## PADG_01278 (Pyruvate kinase) in Paracoccidioides brasiliensis

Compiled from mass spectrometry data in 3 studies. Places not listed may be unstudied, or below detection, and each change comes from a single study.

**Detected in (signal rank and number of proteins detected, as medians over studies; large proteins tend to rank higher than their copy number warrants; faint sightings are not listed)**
• yeast cells; rank 160 of 1200 (1 study)
• cultured cells; rank 150 of 1000 (2 studies)

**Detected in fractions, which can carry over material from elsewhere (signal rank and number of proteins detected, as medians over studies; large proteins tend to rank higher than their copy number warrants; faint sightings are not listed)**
• cultured cells, extracellular vesicles; rank 11 of 660 (1 study)